## Stool polar metabolites in humans on a fiber-free enteral formula versus an omnivore diet

Healthy omnivores were randomized to an inpatient diet of either a fiber-free exclusive enteral nutrition formula (Modulen, a milk-protein-based product used to treat Crohn's disease) or a matched omnivore diet. Both groups received oral vancomycin and neomycin and a polyethylene glycol bowel purge to deplete the gut microbiota, and stool from across the study is pooled per person. Polar metabolites were measured by HILIC LC-MS in negative ion mode.

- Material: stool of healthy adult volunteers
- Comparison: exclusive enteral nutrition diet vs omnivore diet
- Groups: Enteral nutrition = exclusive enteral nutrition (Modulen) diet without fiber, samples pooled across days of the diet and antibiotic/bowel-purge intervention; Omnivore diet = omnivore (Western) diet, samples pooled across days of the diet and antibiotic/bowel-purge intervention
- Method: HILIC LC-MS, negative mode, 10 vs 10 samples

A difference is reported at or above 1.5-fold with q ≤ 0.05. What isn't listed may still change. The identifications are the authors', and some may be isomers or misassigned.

Of 91 compounds tested, 15 were higher and 16 lower in “Enteral nutrition” than in “Omnivore diet”.

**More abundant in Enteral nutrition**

| name | fold change | q |
| --- | --- | --- |
| Glycodeoxycholic acid or Glycochenodeoxycholic acid | 15-fold | 0.0007 |
| Glycocholic acid | 11-fold | 0.002 |
| Taurocholic acid | 10-fold | 0.008 |
| Folic acid | 5.8-fold | 0.0001 |
| Taurohyodeoxycholic acid or Tauroursodeoxycholic acid | 5.6-fold | 0.002 |
| Uric acid | 3.5-fold | 0.004 |
| Citric acid or Isocitric acid | 3.1-fold | 0.02 |
| Caprylic acid | 2.9-fold | 0.003 |
| Succinic acid | 2.7-fold | 0.02 |
| EPA | 2.6-fold | 0.001 |
| Erythronic acid | 2.4-fold | 0.001 |
| N-Acetyltyrosine | 2.1-fold | 0.03 |
| Oxalic acid | 2-fold | 0.002 |
| Glyceric acid | 1.8-fold | 0.009 |
| Glutamic acid | 1.6-fold | 0.002 |

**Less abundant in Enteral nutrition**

| compound | fold change | q |
| --- | --- | --- |
| Quinic acid | 13-fold | 0.0001 |
| Hypoxanthine | 4.9-fold | 0.0001 |
| Ascorbic acid | 3.9-fold | 0.002 |
| Malondialdehyde | 2.6-fold | 0.002 |
| Glucose or Fructose or Galactose | 2.5-fold | 0.0001 |
| myo-Inositol | 2.4-fold | 0.002 |
| 4-Methylcatechol | 2.2-fold | 0.0009 |
| Disaccharide | 2-fold | 0.0007 |
| 3-Methyladipic acid or Pimelic acid | 2-fold | 0.02 |
| Xanthine | 1.9-fold | 0.03 |
| Malonic acid | 1.8-fold | 0.02 |
| N6-Acetyllysine | 1.8-fold | 0.003 |
| Uracil | 1.8-fold | 0.007 |
| Adipic acid | 1.7-fold | 0.04 |
| Aminoadipic acid | 1.7-fold | 0.01 |
| Thymine | 1.6-fold | 0.003 |

Conjugated bile acids (glycocholate, taurocholate and glyco-deoxy/chenodeoxycholate) rise more than tenfold on the formula, consistent with reduced bacterial deconjugation. Quinic acid, a plant polyphenol-related acid, falls most sharply, reflecting the absence of fruits, vegetables and coffee from the formula.